**TIMP3, Metalloproteinase inhibitor 3, Homo sapiens (entries 1 to 227 of 454)**

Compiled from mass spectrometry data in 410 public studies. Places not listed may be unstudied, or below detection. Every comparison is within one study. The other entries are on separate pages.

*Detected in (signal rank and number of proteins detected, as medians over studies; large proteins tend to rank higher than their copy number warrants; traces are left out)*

  lens capsule — rank 2 of 680 (2 studies, 1 to 2)
  anterior lens capsule — rank 15 of 5500 (1 study)
  retinal pigment epithelium — rank 48 of 7100 (1 study)
  intracranial artery — rank 19 of 420 (1 study)
  aortic valve — rank 82 of 3800 (1 study)
  microglia — rank 250 of 7200 (1 study)
  lung tumor — rank 240 of 6600 (3 studies, 70 to 960)
  thoracic aorta — rank 260 of 6800 (1 study)
  3D bone model — rank 190 of 3300 (1 study)
  carotid atherosclerotic plaque — rank 220 of 4400 (1 study)
  lung fibroblasts on scaffold — rank 70 of 390 (1 study)
  articular cartilage deep zone — rank 36 of 99 (1 study)
  semen — rank 180 of 1800 (1 study)
  arterial media — rank 120 of 670 (1 study)
  nucleus pulposus — rank 98 of 450 (2 studies, 41 to 160)
  gastric tumor stroma — rank 190 of 1500 (1 study)
  seminal plasma — rank 140 of 780 (1 study)
  IMR-90 cells — rank 450 of 7500 (1 study)
  WI-38 cells — rank 270 of 2500 (1 study)
  articular cartilage — rank 330 of 3800 (2 studies, 100 to 560)
  articular cartilage middle zone — rank 57 of 110 (1 study)
  ovary — rank 260 of 2300 (1 study)
  heart — rank 360 of 4200 (3 studies, 93 to 670)
  NP/inner annulus fibrosus — rank 190 of 990 (1 study)
  decidua — rank 280 of 1900 (1 study)
  intervertebral disc — rank 200 of 750 (2 studies, 46 to 360)
  right atrial appendage — rank 480 of 3900 (1 study)
  inner annulus fibrosus — rank 250 of 970 (1 study)
  osteoblasts — rank 710 of 7100 (1 study)
  meninges — rank 450 of 2800 (2 studies, 87 to 820)
  fibroblastic foci — rank 490 of 2700 (1 study)
  lens — rank 280 of 880 (2 studies, 67 to 500)
  temporal artery — rank 630 of 4200 (1 study)
  olfactory mucosa — rank 570 of 3300 (1 study)
  sperm — rank 630 of 4000 (7 studies, 350 to 2000)
  HFFF2 cells — rank 830 of 6700 (1 study)
  occipital artery — rank 660 of 4200 (1 study)
  iPSC-derived astrocytes — rank 880 of 6900 (2 studies, 33 to 1700)
  lentoid bodies — rank 990 of 8700 (1 study)
  exocrine pancreas parenchyma — rank 830 of 5900 (1 study)
  BJ-5ta cells — rank 920 of 6400 (1 study)
  WM239A cells — rank 1100 of 7200 (1 study)
  mitral valve — rank 580 of 1900 (2 studies, 180 to 970)
  alveoli — rank 510 of 1400 (1 study)
  KURAMOCHI cells — rank 990 of 5100 (1 study)
  K029A cells — rank 1100 of 6300 (1 study)
  HFFF-TERT fibroblasts (Homo sapiens with human cytomegalovirus) — rank 1200 of 5800 (1 study)
  aqueous humor — rank 430 of 780 (5 studies, 220 to 500)
  mesangial cells — rank 1300 of 6800 (1 study)
  Hs 766T cells — rank 770 of 2400 (2 studies, 680 to 860)
  left ventricle myocardium — rank 840 of 2800 (1 study)
  cartilage — rank 400 of 620 (1 study)
  kidney tubulointerstitium — rank 1300 of 6800 (1 study)
  midbrain organoids — rank 1300 of 6300 (1 study)
  CaOV3 cells — rank 1100 of 5000 (1 study)
  lung — rank 1000 of 3900 (8 studies, middle half 440 to 1100)
  outer annulus fibrosus — rank 640 of 1500 (1 study)
  iPSC-derived retinal pigment epithelium — rank 1400 of 7600 (1 study)
  BT40 cells — rank 1100 of 4600 (1 study)
  amniotic fluid cells — rank 780 of 2200 (2 studies, 610 to 950)
  dermal fibroblasts — rank 1300 of 5700 (8 studies, middle half 1000 to 1600)
  HFFF2 cells (Homo sapiens with Human betaherpesvirus 5) — rank 1400 of 6800 (1 study)
  SW1990 cells — rank 1400 of 7000 (1 study)
  placenta barrier model — rank 1500 of 7000 (1 study)
  cultured adipocytes — rank 1400 of 6000 (1 study)
  EA.hy926 cells — rank 1600 of 7900 (2 studies, 1100 to 2000)
  articular chondrocytes — rank 1500 of 7200 (1 study)
  amnion — rank 830 of 2100 (1 study)
  coronary artery smooth muscle cells — rank 1100 of 3700 (2 studies, 820 to 1400)
  urinary bladder — rank 1200 of 4600 (1 study)
  Hs68 cells — rank 640 of 1200 (1 study)
  gastric tumor tissue immune cells — rank 760 of 1600 (1 study)
  foreskin fibroblasts — rank 1300 of 4800 (1 study)
  myocardium — rank 1500 of 6000 (1 study)
  femoral artery — rank 1200 of 3600 (1 study)
  valve interstitial cells — rank 1700 of 7600 (1 study)
  skull — rank 1100 of 3300 (1 study)
  sonicate fluid — rank 1000 of 2700 (1 study)
  A375 cells — rank 1600 of 6200 (10 studies, middle half 940 to 2600)
  DKFZ-BT40 cells — rank 1500 of 5600 (1 study)
  skin fibroblasts — rank 1300 of 4100 (8 studies, middle half 690 to 1900)
  HPAC cells — rank 1300 of 4100 (2 studies, 1000 to 1600)
  alveolar type 2 epithelial cells — rank 1100 of 2600 (1 study)
  olfactory neuroepithelial cells — rank 1200 of 2900 (1 study)
  mature scar — rank 820 of 1400 (1 study)
  iPSC-derived endothelial cells — rank 1800 of 6700 (1 study)
  Hs 578T cells — rank 1700 of 5800 (1 study)
  cardiac microtissue — rank 1300 of 3300 (1 study)
  bone marrow mesenchymal progenitor cells — rank 1300 of 3500 (1 study)
  induced hepatocytes — rank 1700 of 5900 (1 study)
  NIH:OVCAR-3 cells — rank 1600 of 4900 (1 study)
  seminal vesicle — rank 990 of 1800 (1 study)
  bone marrow mesenchymal stem cells — rank 2000 of 7100 (1 study)
  HFFF-TERT fibroblasts (Homo sapiens with Vaccinia virus) — rank 2000 of 6900 (2 studies, 1700 to 2200)
  bone marrow mesenchymal stromal cells — rank 1600 of 4800 (2 studies, 730 to 2600)
  platelets — rank 1500 of 3500 (3 studies, 910 to 1600)
  adrenal gland — rank 1900 of 6300 (3 studies, 1500 to 4100)
  carotid artery — rank 1200 of 2200 (1 study)
  RD cells (Homo sapiens with Enterovirus A71) — rank 1300 of 2600 (1 study)
  infrarenal aorta — rank 1200 of 2300 (1 study)
  trophoblast stem cells — rank 1800 of 5200 (2 studies, 1300 to 2400)
  blood serum — rank 920 of 1300 (1 study)
  pancreatic tumor stroma — rank 1100 of 1900 (1 study)
  mural thrombus — rank 1100 of 1700 (1 study)
  ES-2 cells — rank 1800 of 4800 (1 study)
  pancreatic stroma — rank 1200 of 2000 (1 study)
  HFFF-TERT fibroblasts — rank 2200 of 6900 (2 studies, 2000 to 2400)
  iris — rank 1400 of 2800 (1 study)
  osteosarcoma cells — rank 2300 of 7100 (1 study)
  MFM223 and MDA-MB-231 cells — rank 2300 of 6900 (1 study)
  left atrial appendage — rank 1300 of 2200 (1 study)
  MDA-MB-231 cells — rank 1900 of 4900 (17 studies, middle half 1400 to 2500)
  NCH82 cells — rank 1400 of 2600 (1 study)
  pancreatic tumor — rank 2500 of 8200 (2 studies, 2300 to 2600)
  fibroblasts — rank 2100 of 5700 (6 studies, 890 to 2800)
  SNU-387 cells — rank 2200 of 6300 (2 studies, 1800 to 2500)
  H4 cells — rank 2000 of 5100 (1 study)
  mesenchymal stem cells — rank 2000 of 4800 (4 studies, 660 to 3900)
  skin — rank 1700 of 3700 (5 studies, 570 to 2100)
  liver metastasis — rank 2400 of 7000 (1 study)
  SCC-25 cells — rank 1700 of 3300 (1 study)
  anus — rank 1500 of 2600 (1 study)
  blood platelets — rank 1300 of 1900 (3 studies, 460 to 1800)
  thyroid — rank 1400 of 2200 (1 study)
  melanoma — rank 2600 of 7300 (3 studies, 910 to 2800)
  breast tumor — rank 1600 of 2900 (3 studies, 470 to 4100)
  hTERT-BJ-5ta fibroblasts — rank 1500 of 2300 (1 study)
  A375R cells — rank 2300 of 5600 (1 study)
  liver endothelial cells — rank 2900 of 8400 (1 study)
  cytotrophoblast progenitor cells — rank 1700 of 2900 (1 study)
  AML cells — rank 2600 of 6600 (1 study)
  metastatic tumor — rank 1400 of 2100 (1 study)
  ARPE-19 cells — rank 2900 of 8300 (1 study)
  kidney — rank 1800 of 3100 (2 studies, 1400 to 2200)
  breast — rank 2700 of 6600 (2 studies, 2500 to 2800)
  SGBS preadipocytes — rank 1700 of 2600 (1 study)
  HepG2 cells — rank 3000 of 8200 (9 studies, middle half 2400 to 3500)
  cartilage chondrocytes — rank 1800 of 3100 (1 study)
  adrenal medulla — rank 1600 of 2400 (1 study)
  LN-229 cells — rank 1800 of 2900 (1 study)
  DKFZ-BT66 cells — rank 2600 of 5700 (1 study)
  fibroblasts (Homo sapiens with Murine respirovirus) — rank 2900 of 7300 (1 study)
  adipose-derived stem cells — rank 1900 of 3100 (1 study)
  myospheres — rank 1700 of 2500 (1 study)
  MelJuSo cells — rank 2800 of 6700 (1 study)
  OECM-1 cells — rank 2800 of 6700 (1 study)
  fibroblasts (Homo sapiens with Human betaherpesvirus 5) — rank 2800 of 6900 (1 study)
  SK-MEL-28 cells — rank 2900 of 7000 (2 studies, 2000 to 3800)
  heart left ventricle — rank 2600 of 5500 (3 studies, 1300 to 5300)
  MRC-5 cells — rank 2100 of 3600 (2 studies, 660 to 3600)
  THP-1 cells — rank 2400 of 4400 (3 studies, 2300 to 2700)
  MD55A3 cells — rank 3100 of 7700 (1 study)
  hepatic stellate cells — rank 2900 of 6400 (1 study)
  HFFF-TERT fibroblasts (Homo sapiens with Human betaherpesvirus 5) — rank 3000 of 7000 (2 studies)
  astrocytes — rank 2700 of 5600 (1 study)
  granulosa cells — rank 2700 of 5700 (1 study)
  cardiac fibroblasts — rank 2300 of 3900 (1 study)
  left ventricle — rank 2600 of 5000 (3 studies, 2600 to 3500)
  cardiac organoids — rank 2700 of 5200 (2 studies, 2600 to 2700)
  monocyte-derived macrophages — rank 2900 of 6300 (2 studies, 2600 to 3200)
  K562 cells — rank 3300 of 8200 (3 studies, 3100 to 5900)
  myotubes — rank 2600 of 4800 (1 study)
  metastatic pancreatic ductal adenocarcinoma tumor — rank 3100 of 7000 (1 study)
  skull bone marrow — rank 2500 of 4300 (1 study)
  SK-OV-3 cells — rank 2600 of 4900 (1 study)
  skeletal muscle myotubes — rank 2100 of 3300 (1 study)
  synovial membrane — rank 3100 of 7000 (1 study)
  HFF-1 cells — rank 2800 of 5400 (3 studies, 370 to 2900)
  OCI-AML3 cells — rank 2500 of 4300 (1 study)
  trophectoderm stem cells — rank 2100 of 3000 (1 study)
  H226 cells — rank 2100 of 3100 (1 study)
  iPSC-derived cardioids — rank 2600 of 4600 (1 study)
  fibroblasts (Homo sapiens with human cytomegalovirus) — rank 3100 of 6600 (1 study)
  placental villi — rank 2200 of 3200 (1 study)
  right atrium — rank 2800 of 5300 (1 study)
  HSC-6 cells — rank 2200 of 3200 (1 study)
  left atrium — rank 2800 of 5300 (1 study)
  GAMG cells — rank 3200 of 6600 (1 study)
  Tig120 fibroblasts — rank 2300 of 3500 (1 study)
  OVSAHO cells — rank 2800 of 5000 (1 study)
  peripheral blood mononuclear cells — rank 3100 of 6300 (1 study)
  brainstem — rank 2500 of 4000 (1 study)
  olfactory bulb — rank 2300 of 3300 (1 study)
  NCI-H1650 cells — rank 2300 of 3300 (1 study)
  IGROV1 cells — rank 2900 of 5200 (1 study)
  craniopharyngioma — rank 2400 of 3600 (1 study)
  colorectal tumor — rank 3600 of 8000 (2 studies, 3500 to 3700)
  white matter — rank 3400 of 6900 (1 study)
  HaCaT cells (Homo sapiens with Human alphaherpesvirus 1) — rank 3300 of 6600 (1 study)
  HFF cells infected with parasites (Toxoplasma gondii with Homo sapiens) — rank 2600 of 4000 (1 study)
  THP-1 macrophages — rank 2900 of 4800 (3 studies, 1100 to 4900)
  giant cell tumor of bone cells — rank 3500 of 7000 (1 study)
  LM2 cells — rank 3600 of 7400 (1 study)
  HFF-1 cells (Homo sapiens with Human betaherpesvirus 5) — rank 3000 of 5100 (1 study)
  AC16 cells (Homo sapiens with Severe acute respiratory syndrome coronavirus 2) — rank 2800 of 4400 (1 study)
  colon goblet cells — rank 3600 of 6800 (1 study)
  glioblastoma cells — rank 3500 of 6700 (2 studies, 2100 to 5000)
  endothelial colony forming cells — rank 4000 of 8300 (1 study)
  perirhinal cortex — rank 3100 of 4900 (1 study)
  Ewing sarcoma cells — rank 3800 of 7300 (1 study)
  BT-549 cells — rank 3700 of 7000 (1 study)
  MRC-5 cells (Homo sapiens with Simian adenovirus Y25 with Severe acute respiratory syndrome coronavirus 2) — rank 3400 of 5900 (1 study)
  astrocytes (Homo sapiens with Severe acute respiratory syndrome coronavirus 2) — rank 3400 of 5600 (1 study)
  HEK293 cells — rank 3900 of 7400 (6 studies, 3200 to 5600)
  glioma stem cells — rank 4200 of 8500 (2 studies, 3900 to 4500)
  N/TERT-1 keratinocytes — rank 3800 of 6900 (1 study)
  astrocytes (Homo sapiens with Human immunodeficiency virus 1 with Severe acute respiratory syndrome coronavirus 2) — rank 3400 of 5600 (1 study)
  telencephalic organoids — rank 3500 of 5900 (1 study)
  high-grade glioma — rank 3100 of 4600 (1 study)
  soleus muscle — rank 3600 of 5800 (1 study)
  cerebral organoids — rank 3900 of 6900 (2 studies, 3600 to 4200)
  DAOY cells — rank 3700 of 5900 (2 studies, 3300 to 4000)
  MCF10A cells — rank 4100 of 7400 (3 studies, 4100 to 4700)
  THP-1 macrophages (Homo sapiens with Vaccinia virus) — rank 4100 of 7200 (1 study)
  pancreatic islets — rank 4100 of 6900 (1 study)
  gingival fibroblasts (Homo sapiens with Human alphaherpesvirus 1) — rank 3500 of 5200 (1 study)
  synovial fibroblasts — rank 3900 of 6000 (1 study)
  MCF7 cells — rank 4200 of 6900 (5 studies, 1500 to 5700)
  Huh7 cells — rank 4800 of 9000 (4 studies, 4600 to 5100)
  kidney cortex — rank 4000 of 6200 (1 study)
  Caco-2 cells — rank 4000 of 6000 (2 studies, 3600 to 4400)
  1321N1 cells — rank 5400 of 11000 (1 study)
  PSN1 cells — rank 5000 of 8900 (1 study)
  transplanted colon organoids — rank 4300 of 6700 (1 study)
  T47D cells — rank 4400 of 6900 (1 study)
  Merkel cell carcinoma xenograft tumor (Homo sapiens with Mus musculus) — rank 5500 of 11000 (1 study)
  HaCaT cells — rank 4800 of 8100 (2 studies, 3500 to 6000)